IFT140 V292M versus wild-type IFT140 interactors in human HEK293 cells

IFT140 is a subunit of intraflagellar transport complex A (IFT-A), which carries cargo back from the ciliary tip and brings membrane proteins into cilia. Missense variants in IFT140 cause ciliopathies ranging from retinal dystrophy to skeletal disorders. Here, Strep/Flag-tagged IFT140 carrying the disease-associated V292M substitution or the wild-type sequence was stably expressed in HEK293 cells and purified on Strep-Tactin beads to compare co-purifying proteins.

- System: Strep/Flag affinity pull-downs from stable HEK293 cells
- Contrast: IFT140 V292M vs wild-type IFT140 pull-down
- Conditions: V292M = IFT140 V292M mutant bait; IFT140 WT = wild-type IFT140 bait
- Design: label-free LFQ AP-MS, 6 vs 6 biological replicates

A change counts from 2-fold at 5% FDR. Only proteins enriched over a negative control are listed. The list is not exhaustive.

Of 3102 proteins tested, none was higher and 3 lower in “V292M” than in “IFT140 WT”.

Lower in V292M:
- WDR35, WD repeat-containing protein 35 — 2.5×
- TTC21B, Tetratricopeptide repeat protein 21B — 2.1×
- IFT122, Intraflagellar transport protein 122 homolog — 2.1×

The proteins that drop are all core IFT-A subunits: WDR35 (IFT121), TTC21B (IFT139) and IFT122. The reduction is moderate, and IFT140 itself is not among the changed proteins, which points to weaker complex binding rather than less bait.